## Drosophila melanogaster Myb protein (Myb)

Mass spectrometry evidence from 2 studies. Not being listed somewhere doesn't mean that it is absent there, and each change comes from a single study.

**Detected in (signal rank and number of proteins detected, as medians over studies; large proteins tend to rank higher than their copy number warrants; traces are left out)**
  larva  rank 1100 of 5000 (1 study)
  prepupa  rank 1300 of 6900 (1 study)

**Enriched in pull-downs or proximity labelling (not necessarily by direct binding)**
  nuclear extracts of Drosophila S2 cells | hangover-FLAG anti-FLAG IP vs untagged control anti-FLAG IP | 10x (n=3)
  nuclear extracts of Drosophila S2 cells | hangover-GFP anti-GFP IP vs untagged control anti-GFP IP | 8.9x (n=3)